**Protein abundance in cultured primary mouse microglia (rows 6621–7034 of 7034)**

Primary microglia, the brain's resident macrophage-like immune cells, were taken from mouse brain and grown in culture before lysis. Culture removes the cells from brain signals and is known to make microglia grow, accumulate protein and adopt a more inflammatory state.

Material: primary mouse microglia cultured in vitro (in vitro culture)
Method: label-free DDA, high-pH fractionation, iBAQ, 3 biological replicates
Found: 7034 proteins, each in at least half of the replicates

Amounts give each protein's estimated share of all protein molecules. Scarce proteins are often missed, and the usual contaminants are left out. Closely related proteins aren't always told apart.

Gprc5c: 0.31 ppm, detected in 2 of 3
Usp32: 0.31 ppm, detected in 2 of 3
Stard7: 0.31 ppm, detected in 2 of 3
Cd200r4: 0.31 ppm, detected in 2 of 3
Nom1: 0.31 ppm, detected in 2 of 3
Ino80: 0.31 ppm
Wdr24: 0.31 ppm
Prdm10: 0.31 ppm
Thnsl1: 0.31 ppm
Bcl9l: 0.31 ppm
Tp53bp2: 0.31 ppm, detected in 2 of 3
Aars2: 0.31 ppm, detected in 2 of 3
Q91WD4 UPF0415 protein C7orf25 homolog: 0.31 ppm, detected in 2 of 3
Kdm6a: 0.3 ppm
Gtdc1: 0.3 ppm, detected in 2 of 3
Ppp2r3c: 0.3 ppm
Taf6l: 0.3 ppm
Cep192: 0.3 ppm
Stard9: 0.3 ppm
Znf106: 0.3 ppm, detected in 2 of 3
Slfn9: 0.3 ppm, detected in 2 of 3
Dgke: 0.3 ppm
Bud13: 0.3 ppm
Smc1b: 0.3 ppm, detected in 2 of 3
Dgcr8: 0.3 ppm, detected in 2 of 3
Epc1: 0.29 ppm
Snap91: 0.29 ppm, detected in 2 of 3
Bbs4: 0.29 ppm, detected in 2 of 3
Supt20h: 0.29 ppm, detected in 2 of 3
Ap1ar: 0.29 ppm, detected in 2 of 3
Casd1: 0.29 ppm, detected in 2 of 3
Pan2: 0.29 ppm
Usp38: 0.29 ppm
Rtkn: 0.29 ppm, detected in 2 of 3
Mical3: 0.29 ppm
Tspan3: 0.29 ppm
Tmem127: 0.29 ppm, detected in 2 of 3
Akap11: 0.29 ppm
Klhdc2: 0.29 ppm
Scrn1: 0.29 ppm, detected in 2 of 3
Bcr: 0.29 ppm
Gnai1: 0.29 ppm, detected in 2 of 3
Xpc: 0.29 ppm
Polr3e: 0.29 ppm, detected in 2 of 3
Fanci: 0.29 ppm
Kansl3: 0.28 ppm
Gan: 0.28 ppm
Eef1a2: 0.28 ppm, detected in 2 of 3
Rcc1l: 0.28 ppm, detected in 2 of 3
Myo16: 0.28 ppm
Ociad2: 0.28 ppm, detected in 2 of 3
Ppp4r3b: 0.28 ppm
Cd33: 0.28 ppm, detected in 2 of 3
C2cd5: 0.28 ppm
Prr14: 0.28 ppm
Mib2: 0.28 ppm
Adgb: 0.28 ppm, detected in 2 of 3
Pomgnt1: 0.28 ppm
Syne2: 0.28 ppm
Brf1: 0.28 ppm, detected in 2 of 3
Dvl3: 0.28 ppm
Spryd3: 0.27 ppm, detected in 2 of 3
Sema7a: 0.27 ppm
Gorab: 0.27 ppm, detected in 2 of 3
Gspt2: 0.27 ppm
Kdelr3: 0.27 ppm, detected in 2 of 3
Dock6: 0.27 ppm
Sall2: 0.27 ppm, detected in 2 of 3
Fbxo11: 0.27 ppm
Nbeal1: 0.27 ppm
Plekhg5: 0.27 ppm, detected in 2 of 3
Heca: 0.27 ppm
Usp33: 0.27 ppm
Sgf29: 0.27 ppm
Znf652: 0.27 ppm, detected in 2 of 3
R3hcc1l: 0.27 ppm, detected in 2 of 3
Nktr: 0.26 ppm
Lifr: 0.26 ppm
Pex11g: 0.26 ppm, detected in 2 of 3
Dock3: 0.26 ppm, detected in 2 of 3
Itgb1bp1: 0.26 ppm, detected in 2 of 3
Ttc3: 0.26 ppm, detected in 2 of 3
Cenpe: 0.26 ppm
Mme: 0.26 ppm, detected in 2 of 3
Pcgf6: 0.26 ppm
Ythdc2: 0.26 ppm
Uimc1: 0.26 ppm, detected in 2 of 3
Samd1: 0.25 ppm, detected in 2 of 3
Ccdc28a: 0.25 ppm, detected in 2 of 3
Prss23: 0.25 ppm, detected in 2 of 3
Sfmbt1: 0.25 ppm, detected in 2 of 3
Cptp: 0.25 ppm, detected in 2 of 3
Ptprg: 0.25 ppm
Panx1: 0.25 ppm
Slc35d1: 0.25 ppm, detected in 2 of 3
Kdm7a: 0.25 ppm
Ddx28: 0.25 ppm, detected in 2 of 3
Actr3b: 0.25 ppm
Nell2: 0.25 ppm, detected in 2 of 3
Abcc5: 0.25 ppm
Hmg20b: 0.25 ppm, detected in 2 of 3
Rab40c: 0.25 ppm, detected in 2 of 3
Col4a2: 0.25 ppm
Herc2: 0.25 ppm
Ggta1: 0.25 ppm, detected in 2 of 3
Tsr3: 0.25 ppm, detected in 2 of 3
Il4r: 0.25 ppm, detected in 2 of 3
Rbl2: 0.25 ppm
Lhfpl2: 0.25 ppm, detected in 2 of 3
Csf2rb: 0.25 ppm
Brd8: 0.25 ppm
Pstpip2: 0.24 ppm, detected in 2 of 3
Gnb4: 0.24 ppm, detected in 2 of 3
Cdc42ep1: 0.24 ppm, detected in 2 of 3
Tmco4: 0.24 ppm, detected in 2 of 3
Slc40a1: 0.24 ppm
Zc3h12a: 0.24 ppm, detected in 2 of 3
Zgpat: 0.24 ppm, detected in 2 of 3
Nprl2: 0.24 ppm, detected in 2 of 3
Dhx40: 0.24 ppm, detected in 2 of 3
Usp22: 0.24 ppm, detected in 2 of 3
Synpo: 0.24 ppm
Tnfrsf21: 0.24 ppm
Sestd1: 0.23 ppm, detected in 2 of 3
Tsen2: 0.23 ppm, detected in 2 of 3
Efnb1: 0.23 ppm, detected in 2 of 3
Arnt: 0.23 ppm, detected in 2 of 3
Pias2: 0.23 ppm, detected in 2 of 3
Abl1: 0.23 ppm, detected in 2 of 3
Dennd11: 0.23 ppm
Cdh3: 0.23 ppm, detected in 2 of 3
Pls1: 0.23 ppm
Ttc39c: 0.23 ppm
Wrnip1: 0.23 ppm, detected in 2 of 3
Helz: 0.23 ppm
Abhd3: 0.23 ppm, detected in 2 of 3
Ndst1: 0.22 ppm
Wipf2: 0.22 ppm, detected in 2 of 3
Gpatch8: 0.22 ppm, detected in 2 of 3
Zbtb1: 0.22 ppm
Bcor: 0.22 ppm, detected in 2 of 3
Trim35: 0.22 ppm, detected in 2 of 3
Pja2: 0.22 ppm, detected in 2 of 3
Tnik: 0.22 ppm, detected in 2 of 3
Zhx2: 0.22 ppm, detected in 2 of 3
Bcam: 0.22 ppm
Styxl2: 0.22 ppm
Tesk1: 0.22 ppm
Cbx4: 0.22 ppm, detected in 2 of 3
Syn1: 0.21 ppm, detected in 2 of 3
Tprn: 0.21 ppm, detected in 2 of 3
Lats1: 0.21 ppm
Nav2: 0.21 ppm
Abca7: 0.21 ppm
Tm2d3: 0.21 ppm, detected in 2 of 3
Zmat3: 0.21 ppm, detected in 2 of 3
Prune2: 0.21 ppm
Trim36: 0.21 ppm
Smc6: 0.21 ppm, detected in 2 of 3
Epc2: 0.21 ppm, detected in 2 of 3
Kcna2: 0.21 ppm, detected in 2 of 3
Tlr4: 0.21 ppm, detected in 2 of 3
Fgf1: 0.21 ppm, detected in 2 of 3
Nr2f6: 0.21 ppm, detected in 2 of 3
Iqcb1: 0.2 ppm
Phospho2: 0.2 ppm, detected in 2 of 3
Bltp2: 0.2 ppm
Atrn: 0.2 ppm, detected in 2 of 3
R3hcc1: 0.2 ppm
Ehbp1: 0.2 ppm
Skil: 0.2 ppm, detected in 2 of 3
Ncoa2: 0.2 ppm
N4bp2l1: 0.2 ppm
Tatdn3: 0.2 ppm, detected in 2 of 3
Hkdc1: 0.2 ppm, detected in 2 of 3
Cnnm2: 0.2 ppm, detected in 2 of 3
Spen: 0.2 ppm
Zmym3: 0.19 ppm, detected in 2 of 3
Ddx60: 0.19 ppm, detected in 2 of 3
Prdm2: 0.19 ppm
Atf6: 0.19 ppm, detected in 2 of 3
Gtpbp10: 0.19 ppm, detected in 2 of 3
Senp2: 0.19 ppm, detected in 2 of 3
Txndc11: 0.19 ppm
Pi4k2b: 0.19 ppm, detected in 2 of 3
Epg5: 0.19 ppm
Rbm12b2: 0.19 ppm
Arid4b: 0.19 ppm
Pltp: 0.19 ppm, detected in 2 of 3
Lztr1: 0.19 ppm
Sgms1: 0.19 ppm, detected in 2 of 3
Maz: 0.19 ppm, detected in 2 of 3
Nsmce1: 0.19 ppm, detected in 2 of 3
Tubgcp6: 0.19 ppm
Ttll5: 0.19 ppm, detected in 2 of 3
Cul9: 0.19 ppm
Bap1: 0.19 ppm, detected in 2 of 3
Tnr: 0.18 ppm, detected in 2 of 3
Pbx2: 0.18 ppm, detected in 2 of 3
Clk2: 0.18 ppm, detected in 2 of 3
Sparcl1: 0.18 ppm, detected in 2 of 3
Plin4: 0.18 ppm, detected in 2 of 3
Scaper: 0.18 ppm
Wtip: 0.18 ppm, detected in 2 of 3
Cnst: 0.18 ppm, detected in 2 of 3
Flrt2: 0.18 ppm, detected in 2 of 3
Fam193a: 0.18 ppm
Zbtb21: 0.18 ppm, detected in 2 of 3
Pja1: 0.18 ppm, detected in 2 of 3
Nsd1: 0.18 ppm, detected in 2 of 3
Farp2: 0.18 ppm
Atp2a3: 0.17 ppm, detected in 2 of 3
Ccdc61: 0.17 ppm, detected in 2 of 3
Q3TEI4 Uncharacterized protein C15orf39 homolog: 0.17 ppm
Dnajc14: 0.17 ppm
Anxa8: 0.17 ppm, detected in 2 of 3
B3GNT2: 0.17 ppm, detected in 2 of 3
Irs2: 0.17 ppm, detected in 2 of 3
Kifc3: 0.17 ppm, detected in 2 of 3
Znf467: 0.17 ppm
Limk2: 0.17 ppm, detected in 2 of 3
Tbc1d14: 0.16 ppm, detected in 2 of 3
Plekhg2: 0.16 ppm, detected in 2 of 3
Taf1: 0.16 ppm
Ppm1l: 0.16 ppm, detected in 2 of 3
Tecpr2: 0.16 ppm
Tubgcp5: 0.16 ppm
Ncor1: 0.16 ppm
Etv3: 0.16 ppm, detected in 2 of 3
Kirrel1: 0.16 ppm, detected in 2 of 3
Aff4: 0.16 ppm
Pomgnt2: 0.16 ppm, detected in 2 of 3
Recql: 0.16 ppm, detected in 2 of 3
Peli1: 0.16 ppm, detected in 2 of 3
Nin: 0.16 ppm
St7: 0.16 ppm, detected in 2 of 3
Cntln: 0.15 ppm, detected in 2 of 3
Blzf1: 0.15 ppm, detected in 2 of 3
Ift122: 0.15 ppm, detected in 2 of 3
Vezt: 0.15 ppm, detected in 2 of 3
Ric8b: 0.15 ppm, detected in 2 of 3
Phlpp2: 0.15 ppm, detected in 2 of 3
Pigq: 0.15 ppm, detected in 2 of 3
Kbtbd4: 0.15 ppm, detected in 2 of 3
Cflar: 0.15 ppm, detected in 2 of 3
Smg7: 0.15 ppm
Ell2: 0.15 ppm
Nfat5: 0.15 ppm
Agap2: 0.15 ppm
Pals1: 0.15 ppm, detected in 2 of 3
Rpusd3: 0.15 ppm
Atg9a: 0.15 ppm, detected in 2 of 3
Bcar3: 0.15 ppm
Znf516: 0.15 ppm
Dnmbp: 0.15 ppm
Bicra: 0.14 ppm, detected in 2 of 3
Il6st: 0.14 ppm
Reck: 0.14 ppm, detected in 2 of 3
Ranbp6: 0.14 ppm, detected in 2 of 3
Atat1: 0.14 ppm, detected in 2 of 3
Nek3: 0.14 ppm, detected in 2 of 3
Egfr: 0.14 ppm, detected in 2 of 3
Tcaf2: 0.14 ppm, detected in 2 of 3
Kdm4b: 0.14 ppm
Shroom3: 0.14 ppm, detected in 2 of 3
Ttc17: 0.14 ppm
Cgn: 0.14 ppm, detected in 2 of 3
Sos2: 0.14 ppm, detected in 2 of 3
Tepsin: 0.14 ppm, detected in 2 of 3
Ptprd: 0.14 ppm, detected in 2 of 3
Slc2a9: 0.14 ppm, detected in 2 of 3
Arid5b: 0.14 ppm, detected in 2 of 3
Kmt2d: 0.14 ppm, detected in 2 of 3
Ssh2: 0.13 ppm
Cemip2: 0.13 ppm
Plekha5: 0.13 ppm
Gtpbp2: 0.13 ppm, detected in 2 of 3
Foxo1: 0.13 ppm, detected in 2 of 3
Tti2: 0.13 ppm, detected in 2 of 3
Plxna4: 0.13 ppm, detected in 2 of 3
Prex2: 0.13 ppm, detected in 2 of 3
Cabin1: 0.13 ppm
Trmt44: 0.13 ppm, detected in 2 of 3
Ptprs: 0.13 ppm
Baz2a: 0.13 ppm
Abcb4: 0.13 ppm, detected in 2 of 3
Terf1: 0.13 ppm, detected in 2 of 3
Cep112: 0.13 ppm, detected in 2 of 3
Chd3: 0.13 ppm, detected in 2 of 3
Znf629: 0.13 ppm, detected in 2 of 3
Il17ra: 0.13 ppm, detected in 2 of 3
Nipa2: 0.13 ppm, detected in 2 of 3
Dtx4: 0.12 ppm, detected in 2 of 3
Ncoa4: 0.12 ppm
Dxo: 0.12 ppm, detected in 2 of 3
Clk4: 0.12 ppm, detected in 2 of 3
Itga9: 0.12 ppm, detected in 2 of 3
Ralgps2: 0.12 ppm, detected in 2 of 3
Gas2l3: 0.12 ppm, detected in 2 of 3
Ncoa7: 0.12 ppm, detected in 2 of 3
Reln: 0.12 ppm
Arhgap39: 0.12 ppm, detected in 2 of 3
Zfhx3: 0.12 ppm
Acacb: 0.12 ppm, detected in 2 of 3
Shprh: 0.12 ppm, detected in 2 of 3
Gfpt2: 0.12 ppm
Nav3: 0.11 ppm, detected in 2 of 3
Trpm7: 0.11 ppm, detected in 2 of 3
Nod1: 0.11 ppm, detected in 2 of 3
Tasor2: 0.11 ppm, detected in 2 of 3
Ankrd50: 0.11 ppm
Aggf1: 0.11 ppm, detected in 2 of 3
Inpp5e: 0.11 ppm, detected in 2 of 3
Myo9a: 0.11 ppm
Dnajc28: 0.1 ppm, detected in 2 of 3
Rap1gap2: 0.1 ppm, detected in 2 of 3
Phf21a: 0.1 ppm, detected in 2 of 3
Znf513: 0.1 ppm
Rnf216: 0.1 ppm, detected in 2 of 3
Hspa12a: 0.1 ppm, detected in 2 of 3
Tlr6: 0.1 ppm, detected in 2 of 3
Gpatch1: 0.1 ppm
Katnbl1: 0.1 ppm, detected in 2 of 3
Fam110a: 0.1 ppm, detected in 2 of 3
Mettl25: 0.1 ppm, detected in 2 of 3
Taf3: 0.1 ppm, detected in 2 of 3
Q3TTL0 Uncharacterized protein C3orf38 homolog: 0.099 ppm, detected in 2 of 3
Aebp2: 0.098 ppm, detected in 2 of 3
Tatdn2: 0.098 ppm, detected in 2 of 3
Miga1: 0.097 ppm, detected in 2 of 3
Dnah10: 0.096 ppm
Znf276: 0.096 ppm
Poc5: 0.096 ppm
Mpdz: 0.095 ppm
Znf865: 0.095 ppm, detected in 2 of 3
Abcb11: 0.094 ppm
Cenpc: 0.093 ppm
Akap6: 0.093 ppm, detected in 2 of 3
Nek1: 0.092 ppm
Nrde2: 0.091 ppm, detected in 2 of 3
Plekhh3: 0.09 ppm, detected in 2 of 3
Lamb2: 0.09 ppm, detected in 2 of 3
Cop1: 0.09 ppm, detected in 2 of 3
Tnxb: 0.089 ppm
Scap: 0.089 ppm
Depdc5: 0.089 ppm
Znf451: 0.088 ppm, detected in 2 of 3
Znf668: 0.088 ppm, detected in 2 of 3
Pxdn: 0.087 ppm
Fgfr1: 0.086 ppm, detected in 2 of 3
Ctnnal1: 0.086 ppm, detected in 2 of 3
Arel1: 0.086 ppm, detected in 2 of 3
Dhx34: 0.086 ppm
Zfc3h1: 0.085 ppm
Usp34: 0.084 ppm
Col14a1: 0.084 ppm, detected in 2 of 3
Coro2b: 0.084 ppm, detected in 2 of 3
Polg: 0.083 ppm, detected in 2 of 3
Zc3h3: 0.08 ppm
Kdm2b: 0.079 ppm, detected in 2 of 3
Ttc28: 0.078 ppm
Wdcp: 0.077 ppm, detected in 2 of 3
Ift140: 0.076 ppm
Ndst2: 0.076 ppm, detected in 2 of 3
Amot: 0.075 ppm, detected in 2 of 3
Caskin2: 0.073 ppm, detected in 2 of 3
Fam118a: 0.073 ppm, detected in 2 of 3
Cwf19l2: 0.073 ppm, detected in 2 of 3
Klhdc10: 0.072 ppm, detected in 2 of 3
Disc1: 0.068 ppm, detected in 2 of 3
Ahdc1: 0.067 ppm
Dysf: 0.066 ppm
Txndc16: 0.065 ppm, detected in 2 of 3
Znf609: 0.064 ppm, detected in 2 of 3
Antxr1: 0.064 ppm, detected in 2 of 3
Gstcd: 0.062 ppm, detected in 2 of 3
Lin54: 0.062 ppm, detected in 2 of 3
Rapgef6: 0.062 ppm, detected in 2 of 3
Tmc6: 0.061 ppm, detected in 2 of 3
Cep120: 0.06 ppm, detected in 2 of 3
Adnp2: 0.06 ppm, detected in 2 of 3
Yeats2: 0.06 ppm, detected in 2 of 3
Prpf40b: 0.06 ppm, detected in 2 of 3
Ddx59: 0.059 ppm, detected in 2 of 3
Chsy1: 0.059 ppm, detected in 2 of 3
Fry: 0.058 ppm
Lrp6: 0.057 ppm, detected in 2 of 3
Tcf20: 0.056 ppm, detected in 2 of 3
Bbx: 0.051 ppm, detected in 2 of 3
Ssh1: 0.051 ppm
Asxl2: 0.048 ppm
Arhgef17: 0.048 ppm, detected in 2 of 3
Ptprf: 0.047 ppm, detected in 2 of 3
Dedd: 0.046 ppm, detected in 2 of 3
Cep350: 0.046 ppm
Abca2: 0.044 ppm, detected in 2 of 3
Chd7: 0.044 ppm, detected in 2 of 3
Dock9: 0.043 ppm, detected in 2 of 3
Bsn: 0.041 ppm, detected in 2 of 3
Apc: 0.039 ppm, detected in 2 of 3
Pcnx3: 0.038 ppm
Ccdc141: 0.038 ppm, detected in 2 of 3
Eppk1: 0.038 ppm, detected in 2 of 3
Mfhas1: 0.037 ppm, detected in 2 of 3
Sall3: 0.034 ppm, detected in 2 of 3
Sipa1l3: 0.028 ppm, detected in 2 of 3
Wdr35: 0.024 ppm, detected in 2 of 3
Ksr1: 0.022 ppm, detected in 2 of 3
Poll: 0.019 ppm, detected in 2 of 3
Card6: 0.019 ppm, detected in 2 of 3
Mast4: 0.017 ppm, detected in 2 of 3
Vps13b: 0.015 ppm, detected in 2 of 3
Kmt2b: 0.011 ppm, detected in 2 of 3
Kdm5b: 0.0096 ppm, detected in 2 of 3